== PF3D7_1135400, Uncharacterized protein in Plasmodium falciparum ==

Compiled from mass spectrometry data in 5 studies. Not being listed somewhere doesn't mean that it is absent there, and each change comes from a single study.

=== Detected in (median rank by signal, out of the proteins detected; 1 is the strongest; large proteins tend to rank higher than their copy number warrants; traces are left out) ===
• asexual blood stage (Plasmodium falciparum with Homo sapiens) | no. 740 of 5900 (1 study)
• cultured cells (Plasmodium falciparum with Homo sapiens) | no. 740 of 2500 (1 study)
• cultured cells | no. 1000 of 3800 (2 studies, 520 to 1500)
• gametocytes | no. 1200 of 4300 (1 study)
• stage V gametocytes | no. 1100 of 2300 (1 study)